## EHD4, EH domain containing 4, Sus scrofa [I3LDA5]

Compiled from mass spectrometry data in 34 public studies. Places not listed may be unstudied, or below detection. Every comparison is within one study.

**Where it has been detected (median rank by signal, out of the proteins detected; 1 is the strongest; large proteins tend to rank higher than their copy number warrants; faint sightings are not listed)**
- anterior pituitary cells  no. 280 of 6400 (1 study)
- endometrium  no. 410 of 5100 (1 study)
- left atrium  no. 460 of 5200 (1 study)
- pituitary gland  no. 560 of 6400 (1 study)
- right ventricle  no. 550 of 5000 (1 study)
- left ventricle  no. 550 of 5000 (1 study)
- kidney  no. 460 of 3300 (1 study)
- lung  no. 430 of 2800 (2 studies, 170 to 690)
- lung lower lobe  no. 500 of 3200 (1 study)
- right atrium  no. 630 of 5200 (1 study)
- heart left ventricle  no. 480 of 2400 (2 studies, 470 to 490)
- lung upper lobe  no. 540 of 2900 (1 study)
- heart  no. 380 of 1400 (1 study)
- blood plasma  no. 330 of 1000 (1 study)
- lung  no. 760 of 4200 (2 studies, 490 to 1000)
- artery  no. 650 of 2100 (1 study)
- pancreas  no. 1100 of 6500 (2 studies, 980 to 1300)
- jejunum (Sus scrofa domesticus with Porcine epidemic diarrhea virus)  no. 500 of 1300 (1 study)
- heart  no. 750 of 2400 (1 study)
- pancreatic ductal organoids  no. 1400 of 8300 (1 study)
- small intestine submucosa  no. 580 of 1300 (1 study)
- breast  no. 780 of 2200 (1 study)
- airway leukocytes  no. 830 of 2400 (1 study)
- jejunum  no. 630 of 1300 (1 study)
- cerebral cortex  no. 1400 of 4600 (1 study)
- ileum  no. 1200 of 3300 (1 study)
- vocal fold  no. 840 of 1600 (1 study)
- stomach pylorus  no. 1200 of 3000 (1 study)
- glomerulus  no. 810 of 1400 (1 study)
- proximal colon  no. 1400 of 3500 (1 study)
- longissimus dorsi muscle  no. 1800 of 5100 (1 study)
- fermented sausage (Sus scrofa with Lactococcus lactis)  no. 1300 of 1900 (1 study)
- jejunum  no. 1800 of 3500 (1 study)
- distal colon  no. 1800 of 3200 (1 study)
- stomach fundus  no. 1700 of 2400 (1 study)
- liver  no. 2600 of 5600 (1 study)
- cecum  no. 2100 of 3500 (1 study)
- skeletal muscle  no. 2100 of 3000 (1 study)
- duodenum  no. 2300 of 3500 (1 study)
- caudate nucleus  no. 2900 of 5100 (1 study)

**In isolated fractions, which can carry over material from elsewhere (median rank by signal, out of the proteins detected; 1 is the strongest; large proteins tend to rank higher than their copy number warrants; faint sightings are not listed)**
- seminal plasma, extracellular vesicles  no. 240 of 1500 (4 studies, 140 to 370)
- gastric parietal cells, tubulovesicles  no. 490 of 2400 (1 study)
- gastric parietal cells, stimulation-associated vesicles  no. 600 of 2400 (1 study)
- artery, decellularized extracellular matrix  no. 600 of 2400 (1 study)

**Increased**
- 240 days vs 60 days of age — backfat of Ningxiang barrow pigs — 1.4x (n=3)
- 360 days vs 60 days of age — backfat of Ningxiang barrow pigs — 1.6x (n=3)
- Duchenne muscular dystrophy model (DMD exon 52 deletion) vs wild type — skeletal muscle (tibialis cranialis) of 3.5-month-old pigs — 1.9x (n=3)

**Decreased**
- 6 months vs 0 months old, large-body Lijiang pigs — longissimus dorsi muscle of large-body Lijiang pigs — 2.3x (n=3)
- 6 months vs 0 months old, small-body Lijiang pigs — longissimus dorsi muscle of small-body Lijiang pigs — 1.7x (n=3)